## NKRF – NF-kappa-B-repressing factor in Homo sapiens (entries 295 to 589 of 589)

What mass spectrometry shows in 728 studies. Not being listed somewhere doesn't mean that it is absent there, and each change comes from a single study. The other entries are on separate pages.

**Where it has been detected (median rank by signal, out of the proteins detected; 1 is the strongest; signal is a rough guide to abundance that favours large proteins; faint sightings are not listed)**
- OVSAHO cells  no. 2500 of 5000 (1 study)
- SUP-T1 cells  no. 2000 of 3100 (1 study)
- tumor  no. 2800 of 6200 (1 study)
- SW48 cells  no. 2100 of 3400 (1 study)
- C-28/I2 cells  no. 2200 of 3800 (1 study)
- LPS141 cells  no. 3000 of 6600 (1 study)
- U-87 MG cells  no. 3200 of 7900 (2 studies, 2900 to 3600)
- HSB-2 cells  no. 2100 of 3300 (1 study)
- MAST109 cells  no. 3400 of 8700 (1 study)
- BxPC-3 cells  no. 2100 of 3400 (2 studies, 2100 to 2200)
- Calu-3 cells  no. 3200 of 7400 (2 studies, 2100 to 4300)
- NLF cells  no. 2200 of 3600 (1 study)
- LNCaP cells  no. 2900 of 6100 (6 studies, 800 to 3500)
- proximal tubular epithelial cells  no. 2900 of 6400 (1 study)
- DAOY cells  no. 3100 of 7000 (1 study)
- CD4+ CAR-T cells  no. 2600 of 5100 (1 study)
- cerebral organoids  no. 3200 of 7500 (3 studies, 2700 to 4800)
- brain microvascular endothelial cells  no. 3000 of 6500 (2 studies, 2600 to 3500)
- P12-ICHIKAWA cells  no. 2200 of 3300 (1 study)
- astrocytes  no. 2800 of 5600 (1 study)
- CCRF-CEM cells  no. 2300 of 3600 (1 study)
- Mast97 cells  no. 3500 of 8700 (1 study)
- RPE1 cells  no. 2700 of 5100 (2 studies, 2200 to 3200)
- OE33 cells  no. 2500 of 4600 (2 studies, 2500 to 2600)
- LS174T cells  no. 2900 of 6000 (1 study)
- HMy2.C1R cells  no. 3300 of 7700 (1 study)
- peripheral blood leukemia cells  no. 2800 of 5600 (3 studies, 2700 to 3200)
- GAMG cells  no. 3200 of 7000 (2 studies, 2500 to 3900)
- astrocytes (Homo sapiens with Severe acute respiratory syndrome coronavirus 2)  no. 2800 of 5600 (1 study)
- OKF6/TERT1 cells  no. 2500 of 4100 (1 study)
- iPSC-derived cardiac cells  no. 3200 of 6800 (1 study)
- CaOV3 cells  no. 2700 of 5000 (1 study)
- MEG-01 cells  no. 3300 of 7300 (2 studies, 3200 to 3400)
- SK-N-BE(2)-C cells  no. 2700 of 4700 (1 study)
- double-positive cells  no. 2900 of 5800 (1 study)
- skin fibroblasts  no. 3300 of 7300 (2 studies, 3300 to 3400)
- neural progenitor cells  no. 3200 of 6700 (2 studies, 3100 to 3300)
- SK-N-SH cells (Homo sapiens with Severe acute respiratory syndrome coronavirus 2)  no. 2600 of 4600 (1 study)
- BeWo b30 cells  no. 2300 of 3400 (1 study)
- Expi293F cells  no. 2300 of 3400 (1 study)
- aortic smooth muscle cells  no. 2800 of 5300 (1 study)
- leukemic stem/progenitor cells  no. 3500 of 7800 (1 study)
- NCI-H838 cells  no. 2200 of 3100 (1 study)
- A2780 cells  no. 3400 of 7300 (3 studies, 2600 to 3400)
- HLE-B3 cells  no. 2700 of 4600 (1 study)
- iPSC-derived microglia  no. 3200 of 6700 (2 studies, 2400 to 4100)
- lentoid bodies  no. 3700 of 8700 (1 study)
- mobilized peripheral blood CD34+ cells  no. 3600 of 8300 (1 study)
- ECRF24 cells  no. 2300 of 3300 (1 study)
- OV81.2 cells  no. 3400 of 7200 (1 study)
- H4 cells  no. 2900 of 5100 (1 study)
- SW1990 cells  no. 3400 of 7000 (1 study)
- peripheral blood AML blasts  no. 3000 of 5500 (1 study)
- stem cell-derived cerebral organoids  no. 3000 of 5600 (1 study)
- NCI-H660 cells  no. 4000 of 9500 (1 study)
- NBL-S cells  no. 2500 of 3900 (1 study)
- LOUCY cells  no. 2500 of 3600 (1 study)
- BT-474 cells  no. 3200 of 6100 (3 studies, 2700 to 4000)
- liver metastasis  no. 3400 of 7000 (1 study)
- breast tumor  no. 3100 of 5700 (2 studies, 2200 to 4000)
- VCaP cells  no. 3300 of 6300 (2 studies, 2900 to 3600)
- SW1463 cells  no. 3900 of 8600 (1 study)
- hESC-derived organoids  no. 3500 of 7200 (1 study)
- ERα-CALUX cells  no. 2900 of 4700 (1 study)
- keratinocytes  no. 2900 of 4900 (1 study)
- iPSC-derived neurons  no. 3600 of 7500 (4 studies, 2500 to 5200)
- AC16 cells  no. 3400 of 6500 (2 studies, 2900 to 3900)
- naive pluripotent stem cells  no. 2800 of 4300 (1 study)
- skin tumor  no. 3400 of 6500 (1 study)
- LM3 cells  no. 3100 of 5300 (1 study)
- colorectal tumor  no. 3800 of 8000 (2 studies, 3400 to 4200)
- SK-MEL-239 cells  no. 2900 of 4700 (1 study)
- NT2-D1 cells  no. 3000 of 4800 (1 study)
- ES-2 cells  no. 3000 of 4800 (1 study)
- melanoma  no. 3700 of 7400 (2 studies, 3000 to 4300)
- NCI-H2030 cells  no. 3200 of 5600 (2 studies)
- pluripotent stem cell-derived neurons  no. 2700 of 4100 (1 study)
- HUVEC  no. 3500 of 6500 (5 studies, 2500 to 4200)
- pericytes (Homo sapiens with Severe acute respiratory syndrome coronavirus 2)  no. 3500 of 6500 (1 study)
- bronchial epithelial cells  no. 2900 of 4600 (2 studies, 2400 to 3400)
- colon cancer cells  no. 3400 of 6100 (1 study)
- ovarian tumor  no. 3800 of 7300 (3 studies, 3500 to 4200)
- transplanted colon organoids  no. 3600 of 6700 (1 study)
- iPSC-derived myoblasts  no. 3300 of 5700 (1 study)
- peripheral blood mononuclear cells  no. 3300 of 5500 (2 studies, 3100 to 3400)
- HEL cells  no. 3300 of 5500 (1 study)
- brain endothelial cells  no. 4100 of 8500 (1 study)
- pericytes  no. 3600 of 6500 (1 study)
- aortic endothelial cells  no. 4100 of 8600 (1 study)
- lung  no. 4400 of 9800 (2 studies, 3600 to 5300)
- BT40 cells  no. 3000 of 4600 (1 study)
- liver sinusoidal endothelial cells  no. 3700 of 6800 (1 study)
- colon goblet cells  no. 3700 of 6800 (1 study)
- MUTZ-3 cells  no. 2900 of 4200 (1 study)
- DU145 cells  no. 3600 of 6200 (2 studies, 3400 to 3700)
- pericytes (Homo sapiens with Human immunodeficiency virus 1 with Severe acute respiratory syndrome coronavirus 2)  no. 3600 of 6500 (1 study)
- naive T cells  no. 3300 of 5400 (1 study)
- SK-OV-3 cells  no. 3200 of 4800 (3 studies, 2300 to 3300)
- memory T cells  no. 3400 of 5500 (1 study)
- telencephalic organoids  no. 3500 of 5900 (1 study)
- PNT1A cells  no. 3300 of 5300 (1 study)
- dermal fibroblasts  no. 3500 of 5800 (2 studies, 3100 to 3900)
- AGS cells  no. 3400 of 5300 (3 studies, 2700 to 3400)
- lung endothelial cells  no. 4300 of 8500 (1 study)
- iPSC-derived midbrain progenitor cells  no. 3800 of 6700 (1 study)
- iPSC-derived astrocytes  no. 3900 of 6900 (2 studies, 2900 to 4800)
- iPSC-derived retinal pigment epithelium  no. 4000 of 7600 (1 study)
- bronchial epithelial cells (Homo sapiens with Severe acute respiratory syndrome coronavirus 2)  no. 3500 of 5400 (1 study)
- kidney endothelial cells  no. 4400 of 8500 (1 study)
- retinal pigment epithelium  no. 4000 of 7100 (1 study)
- granulosa cells  no. 3400 of 5200 (2 studies, 3100 to 3700)
- pluripotent stem cells  no. 3600 of 5600 (1 study)
- HFFF-TERT fibroblasts (Homo sapiens with human cytomegalovirus)  no. 3600 of 5800 (1 study)
- bronchial epithelial cells (Homo sapiens with Severe acute respiratory syndrome-related coronavirus)  no. 3500 of 5400 (1 study)
- neural stem cells  no. 4400 of 8400 (2 studies, 4300 to 4500)
- umbilical vein endothelial cells  no. 3800 of 6200 (2 studies, 3700 to 3900)
- iPSC-derived endothelial cells  no. 4000 of 6700 (1 study)
- midbrain organoids  no. 3800 of 6300 (1 study)
- induced hepatocytes  no. 3700 of 5900 (1 study)
- cardiac endothelial cells  no. 4500 of 8400 (1 study)
- placenta barrier model  no. 4200 of 7000 (1 study)
- hepatic stellate cells  no. 4000 of 6400 (1 study)
- liver endothelial cells  no. 4600 of 8400 (1 study)
- craniopharyngioma  no. 3600 of 5300 (1 study)
- microglia  no. 4300 of 7200 (1 study)
- medulloblastoma  no. 4400 of 7700 (2 studies, 4100 to 4800)
- differentiated neural progenitor cells  no. 3900 of 5900 (1 study)
- blood outgrowth endothelial cells  no. 4600 of 8300 (1 study)
- metastatic pancreatic ductal adenocarcinoma tumor  no. 4300 of 7000 (1 study)
- blastocyst  no. 3900 of 5800 (1 study)
- BJ-5ta cells  no. 4200 of 6400 (1 study)
- endothelial colony forming cells  no. 4800 of 8300 (1 study)
- enteroids  no. 4200 of 6300 (1 study)
- cholangiocytes  no. 4500 of 7500 (1 study)
- MRC-5 cells (Homo sapiens with Simian adenovirus Y25 with Severe acute respiratory syndrome coronavirus 2)  no. 4100 of 5900 (1 study)
- medulloblastoma tumor  no. 4900 of 8300 (1 study)
- pancreas  no. 4400 of 6400 (1 study)
- synovial membrane  no. 4600 of 7000 (1 study)
- hippocampal graft (Homo sapiens with Mus musculus)  no. 5300 of 7600 (1 study)

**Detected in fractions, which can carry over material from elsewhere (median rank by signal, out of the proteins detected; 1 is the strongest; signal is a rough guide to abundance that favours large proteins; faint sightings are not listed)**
- HEK293 cells, chromatin  no. 200 of 4500 (1 study)
- HAP1 cells, nucleus  no. 200 of 2400 (1 study)
- H1299 cells, nuclear inclusions  no. 240 of 3300 (1 study)
- KBM-7 cells, chromatin  no. 320 of 3200 (1 study)
- HCT116 cells, nucleoli  no. 180 of 970 (1 study)
- HEK293T cells, microsomes  no. 500 of 6400 (1 study)
- Huh7 cells, nucleus  no. 430 of 4200 (1 study)
- HEK293 cells, polysome fractions 11-20  no. 380 of 2300 (1 study)
- HEK293 cells, Sarkosyl-soluble fraction  no. 490 of 3300 (1 study)
- HL-60 cells, nucleus  no. 330 of 1300 (1 study)
- HCT116 cells, nucleus  no. 480 of 2500 (2 studies, 410 to 550)
- fibroblasts, nucleus (Homo sapiens with Murine respirovirus)  no. 860 of 6600 (1 study)
- MDA-MB-231 cells, nucleus  no. 770 of 4600 (1 study)
- fibroblasts, nucleus  no. 930 of 6600 (1 study)
- Jurkat cells, nucleus  no. 510 of 1900 (1 study)
- RPE1 cells, chromatin  no. 800 of 4600 (1 study)
- HEK293 cells, nucleoplasm  no. 710 of 3400 (1 study)
- HEK293F cells, nucleus  no. 880 of 5100 (1 study)
- HEK293 cells, polysome fractions 9-10  no. 730 of 2900 (1 study)
- RPMI 8226 cells, cell surface  no. 800 of 3400 (1 study)
- L363 cells, cell surface  no. 760 of 3000 (1 study)
- AMO-1 cells, cell surface  no. 720 of 2600 (1 study)
- foreskin fibroblasts, nucleus  no. 960 of 4500 (1 study)
- SU-DHL-5 cells, chromatin  no. 840 of 3400 (1 study)
- ARH-77 cells, cell surface  no. 750 of 2500 (1 study)
- HEK293T cells, extracellular vesicles  no. 990 of 4200 (1 study)
- K562 cells, NP-40-soluble fraction  no. 1200 of 5400 (1 study)

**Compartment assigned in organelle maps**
- nucleus  U2OS cells, NCI-H1568 cells, NCI-H1975 cells, NCI-H2009 cells, NCI-H727 cells, Flp-In 293 cells, HCT116 cells, CFBE41o- cells
- nucleus, including nucleolus  HCC827 cells, MCF7 cells, NCI-H322 cells, U251 cells

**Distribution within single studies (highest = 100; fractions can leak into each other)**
- BT-549 cells 100, SK-BR-3 cells 86, HCC1187 cells 83, HCC1954 cells 82, down to HCC1569 cells 55
- BT-20 cells 100, HCC1143 cells 63, MCF7 cells 59, CAL-51 cells 57, down to T47D cells 37
- RKO cells 100, HT-29 cells 98, induced pluripotent stem cells 43
- BEL-1 cells cell surface 100, SEM cells cell surface 70, BV-173 cells cell surface 62, EBV B lymphoblastoid cells cell surface 42, down to TOM-1 cells cell surface 19
- U-937 cells 100, SIG-M5 cells 88, NB4 cells 72, OCI-AML2 cells 71, down to THP-1 cells 32
- A375 cells 100, G-361 cells 91, SK-MEL-3 cells 47, SH-4 cells 42, down to SK-MEL-1 cells 38
- KYSE-270 cells 100, SU.86.86 cells 39, TT cells 30, COR-L24 cells 25
- SK-BR-3 cells membranes 100, PNT2 cells membranes 63
- HEK293T cells 100, Jurkat cells 42, SK-N-AS cells 39, CAL-33 cells 31
- HEK293T cells 100, HCT116 cells 60, U2OS cells 35, RPE1 cells 28
- HuH-1 cells 100, PLC/PRF/5 cells 87, SNU-182 cells 83, HepG2 cells 82, down to SNU-387 cells 44
- NCI-H1975 cells 100, K562 cells 77, SK-MEL-2 cells 72, A431 cells 63, down to SK-MEL-147 cells 30
- PANC-1 cells 100, Panc 10.05 cells 94, MIA PaCa-2 cells 72, AsPC-1 cells 65, down to SW1990 cells 20
- GIN8 cells 100, GIN28 cells 64, GIN31 cells 47, astrocytes 37
- NIH:OVCAR-3 cells 100, IGROV1 cells 77, OVSAHO cells 67, CaOV3 cells 62, down to KURAMOCHI cells 19
- fractions of HEK293T cells: microsomes 100, whole 41, REEP5-positive ER membrane vesicles 38
- fractions of HEK293T cells: microsomes 100, SEC61b-positive ER membrane vesicles 38, whole 37

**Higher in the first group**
- PTGES3 CRISPRi knockdown vs control sgRNA — human 22Rv1 prostate cancer cells expressing CRISPRi — 2.5x (n=3)
- riboflavin-deficient vs 1 µM riboflavin medium, 144 h — human A375 melanoma cells — 1.5x (n=5)
- PRDX6 knockdown vs control siRNA, both with 4 Gy ionizing radiation — human A549 lung carcinoma cells — 1.6x (n=3)
- EBV infection (2 days) vs uninfected — primary B cells isolated from human peripheral blood and cultured — 1.8x (n=3)
- EBV infection (4 days) vs uninfected — primary B cells isolated from human peripheral blood and cultured — 2.1x (n=3)
- EBV infection (7 days) vs uninfected — primary B cells isolated from human peripheral blood and cultured — 1.8x (n=3)
- EBV infection (14 days) vs uninfected — primary B cells isolated from human peripheral blood and cultured — 1.5x (n=3)
- EBV infection (28 days) vs uninfected — primary B cells isolated from human peripheral blood and cultured — 1.5x (n=3)
- triple-negative breast tumor vs matched adjacent non-tumor tissue — surgically resected breast tissue from patients with triple-negative breast cancer — 3.4x (n=9)
- DZNep vs vehicle, SARS-CoV-2 infected — primary normal human bronchial epithelial cells (NHBE) grown in culture — 1.9x (n=6)
- BT-549 triple-negative breast cancer cells vs non-tumorigenic MCF-10A cells — human BT-549 breast cancer cells vs human MCF-10A breast epithelial cells — 12x (n=9)
- invasive carcinoma vs FOXJ1-negative epithelium — laser-microdissected epithelial cells from human fallopian tube lesions and high-grade serous carcinoma — 1.9x (n=6)
- 5 µM FRB44 vs untreated — patient-derived GNS166 glioma stem cells cultured as adherent neural stem cell cultures — 1.5x (n=4)
- high-irradiance red light vs dark control — human HaCaT keratinocytes — quantified only in red light (n=4)
- CSC-enriched spheroids in serum-free 3D culture vs adherent parental cells in serum-containing medium — human HCT116 colorectal cancer cells — 1.7x (n=3)
- heat shock vs control — crude chromatin fraction of human HEK293 cells — 1.7x (n=3)
- heat shock followed by recovery vs control — crude chromatin fraction of human HEK293 cells — 1.6x (n=3)
- MLN4924 vs DMSO in complete medium — human HEK293T cells — 1.7x (n=4)
- HCMV infection (72 h) vs mock, in wild-type cells — human HFF-1 foreskin fibroblasts — 1.8x (n=4)
- poliovirus (4 h) vs mock — polysomes isolated from human Huh7 cells — quantified only in Polio 4 h (n=3)
- iPSC 201B7 vs parental dermal fibroblasts — human induced pluripotent stem cells 201B7 vs human dermal fibroblasts HDF1388 in culture — 1.8x (n=3)
- passage 0 vs day 17 of differentiation — human induced pluripotent stem cells differentiated into keratinocytes in culture — 1.6x (n=5)
- day 4 of differentiation vs day 0 iPSCs — human Ff-I01 iPSCs differentiated into hepatocyte-like cells in 2D culture — 2x (n=2)
- day 7 of differentiation vs day 0 iPSCs — human Ff-I01 iPSCs differentiated into hepatocyte-like cells in 2D culture — 2.8x (n=3)
- day 9 of differentiation vs day 0 iPSCs — human Ff-I01 iPSCs differentiated into hepatocyte-like cells in 2D culture — 2x (n=3)
- day 11 of differentiation vs day 0 iPSCs — human Ff-I01 iPSCs differentiated into hepatocyte-like cells in 2D culture — 1.5x (n=3)
- activation for 6 h vs unstimulated — human Jurkat T cells — 1.6x (n=3)
- activation for 18 h vs unstimulated — human Jurkat T cells — 1.8x (n=3)
- chronic BRAF-inhibitor resistant vs parental, both DMSO-treated — human K029A melanoma cells — 1.3x (n=3)
- large cell neuroendocrine carcinoma vs adenocarcinoma — early-stage non-small cell lung cancer tumours — 1.4x (n=10)
- MDA-MB-231 triple-negative breast cancer cells vs non-tumorigenic MCF-10A cells — human MDA-MB-231 breast cancer cells vs human MCF-10A breast epithelial cells — 5x (n=9)
- 12 h after enzymatic dissociation vs undissociated monolayer — human induced pluripotent stem cell-derived retinal pigment epithelium monolayers — 1.3x (n=3)
- 48 h after enzymatic dissociation vs undissociated monolayer — human induced pluripotent stem cell-derived retinal pigment epithelium monolayers — 1.4x (n=3)
- Pladienolide B (1.5 nM, 48 h) vs untreated — human SW620 colorectal adenocarcinoma cells — 1.4x (n=3)
- 20 nm ammonium gold nanoparticles (15 µg/mL, 24 h) vs untreated — undifferentiated human THP-1 monocytic cells — 2x (n=3)
- CPSF6 knockdown vs non-silencing control, both at 37 °C — human U-2 OS osteosarcoma cells — 1.6x (n=4)

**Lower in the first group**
- A922500 (DGAT1 inhibitor, 72 h) vs untreated — human A375 melanoma cells — 1.8x (n=3)
- vemurafenib (24 h) vs untreated — human A375 melanoma cells — 1.6x (n=3)
- day 25 vs day 0 of differentiation — human cerebral organoids derived from stem cells — 1.5x (n=4)
- day 43 vs day 0 of differentiation — human cerebral organoids derived from stem cells — 1.6x (n=4)
- day 70 vs day 0 of differentiation — human cerebral organoids derived from stem cells — 1.6x (n=4)
- day 120 vs day 0 of differentiation — human cerebral organoids derived from stem cells — 1.7x (n=4)
- menadione vs untreated — human DU145 prostate cancer cells — 1.8x (n=4)
- YRDC knockdown vs control knockdown, both in high threonine medium — human GSC456 glioblastoma stem cells — 1.4x (n=4)
- gefitinib-resistant HCC827/GR vs parental HCC827 — human HCC827 lung adenocarcinoma cells — 1.7x (n=3)
- chronic heat stress 39 °C for 4 days vs 37 °C, wild type — human HEK293T cells — 1.8x (n=3)
- chronic heat stress 39 °C for 4 days vs 37 °C, Hsp90α knockout — human HEK293T cells — 2.3x (n=3)
- chronic heat stress 39 °C for 4 days vs 37 °C, Hsp90β knockout — human HEK293T cells — 2x (n=3)
- cysteine-free medium vs complete medium (24 h) — human HEK293T cells — 1.7x (n=4)
- day 1 vs day 0 of neuronal differentiation — H9 human embryonic stem cells differentiating into induced neurons by NGN2 induction — 1.8x (n=2)
- day 2 vs day 0 of neuronal differentiation — H9 human embryonic stem cells differentiating into induced neurons by NGN2 induction — 1.7x (n=2)
- day 4 vs day 0 of neuronal differentiation — H9 human embryonic stem cells differentiating into induced neurons by NGN2 induction — 1.8x (n=2)
- day 6 vs day 0 of neuronal differentiation — H9 human embryonic stem cells differentiating into induced neurons by NGN2 induction — 2.2x (n=2)
- day 12 vs day 0 of neuronal differentiation — H9 human embryonic stem cells differentiating into induced neurons by NGN2 induction — 1.7x (n=2)
- day 7 of neuronal induction vs undifferentiated iPSCs — human iPSC-derived cells carrying doxycycline-inducible NGN2, cultured feeder-free — 1.5x (n=3)
- day 17 of differentiation vs day 0 — human induced pluripotent stem cells differentiated into keratinocytes in culture — 1.6x (n=5)
- heat shock (0 h recovery) vs mock shock — NP-40-soluble proteins of human K562 cells — 2.3x (n=3)
- heat shock (1 h recovery) vs mock shock — NP-40-soluble proteins of human K562 cells — 2x (n=3)
- heat shock (2 h recovery) vs mock shock — NP-40-soluble proteins of human K562 cells — 2.1x (n=3)
- heat shock (3 h recovery) vs mock shock — NP-40-soluble proteins of human K562 cells — 1.8x (n=3)
- imatinib-resistant ImR vs parental K562, both drug-free — human K562 chronic myeloid leukemia cells and their imatinib-resistant derivative ImR — 1.4x (n=4)
- 10 nM R1881 vs ethanol vehicle — human LNCaP cells grown in charcoal-stripped serum medium — 1.6x (n=3)
- co-culture with neural progenitor cells vs spheroids alone — human MCF-7 breast cancer cells FACS-sorted from 3D spheroids — 1.4x (n=4)
- cisplatin-resistant vs cisplatin-sensitive — human MDA-MB-231 triple-negative breast cancer cells — 1.7x (n=3)
- palbociclib (7 days) vs DMSO, in serum-containing medium — human MDA-MB-231 breast cancer cells — 1.7x (n=2)
- palbociclib (7 days) vs DMSO, serum-free medium for the last 24 h — human MDA-MB-231 breast cancer cells — 1.5x (n=3)
- actinomycin D (18 h) vs untreated — human MDA-MB-231 breast cancer cells — 1.7x (n=5)
- 500 nM brequinar (7 days) vs DMSO — human PaTu-8902 pancreatic cancer cells — 1.5x (n=3)
- 5 uM brequinar (7 days) vs DMSO — human PaTu-8902 pancreatic cancer cells — 2x (n=3)
- 5 uM brequinar (24 h) vs DMSO — human PaTu-8988T pancreatic cancer cells — 1.4x (n=3)
- STAU1 knockdown vs control — human RD embryonal rhabdomyosarcoma cells — 2.3x (n=3)
- day 3 vs day 0 of neuronal induction, 2D culture — human ReNcell neural stem cells differentiated into neurons — 1.4x (n=2)
- day 8 vs day 0 of neuronal induction, 2D culture — human ReNcell neural stem cells differentiated into neurons — 1.9x (n=2)
- day 18 vs day 0 of neuronal induction, 2D culture — human ReNcell neural stem cells differentiated into neurons — 1.7x (n=2)
- vemurafenib-resistant vs vemurafenib-sensitive parental cells — human RKO colon carcinoma cells — 2.2x (n=7)
- PMA-differentiated M0 macrophages vs undifferentiated THP-1 monocytes — PMA-differentiated human THP-1 macrophages vs human THP-1 cells — 1.6x (n=3)
- DON plus prostratin vs untreated — human U937 promonocytic cells — 1.3x (n=3)

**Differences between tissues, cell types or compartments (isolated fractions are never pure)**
- cancer-associated fibroblasts vs cancer cell lines — Homo sapiens — 2.7x lower (n=3)
- nucleus vs cytosol, resting cells — Homo sapiens CD4+ T cells — 7.3x higher (n=3)
- isolated cerebral vessels vs bulk cortical tissue — cortical brain tissue of healthy adult humans — 3.5x higher (n=4)
- nucleus vs cytoplasm in mock-infected cells — Homo sapiens cultured cells — 190x higher (n=4)
- foreskin fibroblasts vs HS980 embryonic stem cells — Homo sapiens — 1.5x lower (n=3)
- nuclear vs cytoplasmic fraction, mock-infected — Homo sapiens foreskin fibroblasts — quantified only in Nucleus mock (n=3)
- nuclear fraction vs cytoplasmic fraction — Homo sapiens HEK293F cells — 17x higher (n=4)
- microsomes vs cell lysate — human HEK293T cells expressing cleavable epitope-tagged REEP5 — 2.3x higher (n=3)
- microsomes vs cell lysate — human HEK293T cells expressing cleavable epitope-tagged SEC61b — 2.6x higher (n=3)
- HT-29 cells vs iPSCs — Homo sapiens — 2.3x higher (n=3)
- hiPS cells vs HEK293 cells, both carrying inducible KRAB-dCas9 — Homo sapiens — 2.7x lower (n=3)
- KURAMOCHI vs OVSAHO cells — Homo sapiens — 2.8x lower (n=6)
- KURAMOCHI vs NIHOVCAR3 cells — Homo sapiens — 4.4x lower (n=6)
- KURAMOCHI vs CAOV3 cells — Homo sapiens — 2.9x lower (n=6)
- hSYN1::dTomato+ neurons vs SOX2::EGFP+ progenitors at day 90 — Homo sapiens — 1.4x higher (n=3)
- hSYN1::dTomato+ neurons vs SOX2::EGFP+ progenitors at day 120 — Homo sapiens — 1.4x higher (n=3)
- PC3 vs 22RV1 cells, both vehicle controls in full medium — Homo sapiens — 2x higher (n=2)
- RKO cells vs iPSCs — Homo sapiens — 2.3x higher (n=3)
- SCC-25 cells vs HSC-6 cells — Homo sapiens — 2.5x lower (n=3)

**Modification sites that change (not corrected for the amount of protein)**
- K50 acetylation (O15226): HDAC3 knockout with catalytically inactive HDAC3 vs wild type — human HAP1 cells — 1.5x higher (n=3)
- S35 phosphorylation (O15226): 30 min anti-IgM stimulation vs unstimulated, both with DMSO solvent — human BL-2 Burkitt lymphoma cells — 1.6x higher (n=2)
- S35 phosphorylation (O15226): 10% serum (10 min) vs untreated — human HaCaT cells — 10x higher (n=4)
- S35 phosphorylation (O15226): overnight delay vs direct processing, both snap-frozen — mononuclear cells from acute myeloid leukemia patient blood, snap-frozen — 3.7x higher (n=2)
- S35 phosphorylation (O15226): 10% serum (10 min) vs untreated — human ML-1 cells — 19x higher (n=4)
- S428 phosphorylation (O15226): MRTX1257 (24 h) vs DMSO — human MIA PaCa-2 pancreatic cancer cells — 1.5x lower (n=4)
- S429 phosphorylation (O15226): MRTX1257 (24 h) vs DMSO — human MIA PaCa-2 pancreatic cancer cells — 1.7x lower (n=4)
- S429 phosphorylation (O15226): cisplatin for 24 h vs untreated, V5-CT45 cells — human OVCAR5 ovarian cancer cells — quantified only in CT45 cisplatin 24h (n=4)
- S429 phosphorylation (O15226): MRTX1257 (72 h) vs DMSO — human SW837 colorectal cancer cells — 1.5x lower (n=4)
- S572 phosphorylation (O15226): 30 min anti-IgM stimulation vs unstimulated, both with DMSO solvent — human BL-2 Burkitt lymphoma cells — 2.1x lower (n=2)
- S572 phosphorylation (O15226): 10% serum (10 min) vs untreated — human HaCaT cells — 26x higher (n=4)
- S618 phosphorylation (O15226): HBSS starvation (1 h) vs fed DMEM — human A549 cells — 2x higher (n=6)
- T36 phosphorylation (O15226): 30 min anti-IgM stimulation vs unstimulated, both with DMSO solvent — human BL-2 Burkitt lymphoma cells — 1.9x higher (n=2)